## NCW2 – Cell wall biogenesis protein NCW2, Saccharomyces cerevisiae

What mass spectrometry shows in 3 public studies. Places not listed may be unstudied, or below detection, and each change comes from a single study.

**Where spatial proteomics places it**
- plasma membrane: yeast cells

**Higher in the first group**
- wild-type Saccharomyces cerevisiae cells grown in SCD medium; tunicamycin (4 h) vs untreated: quantified only in WT tunicamycin 4 h (n=4)
- wild-type Saccharomyces cerevisiae cells grown in SCD medium; tunicamycin (4 h) vs untreated, in rpn4 deletion cells: quantified only in rpn4 tunicamycin 4 h (n=4)
- Saccharomyces cerevisiae anchor-away strain cells; 42 °C for 30 min vs 25 °C, Hsf1-depleted Msn2/4-deleted cells: quantified only in Mutant 42C (n=3)
- Saccharomyces cerevisiae anchor-away strain cells; Hsf1 depletion with Msn2/Msn4 deletion vs control strain, at 42 °C for 30 min: quantified only in Mutant 42C (n=3)
- whole-cell homogenate of Saccharomyces cerevisiae (strain SSY122) cells grown in SCD medium; 8 mM DTT (2 h) vs untreated: quantified only in DTT (n=3)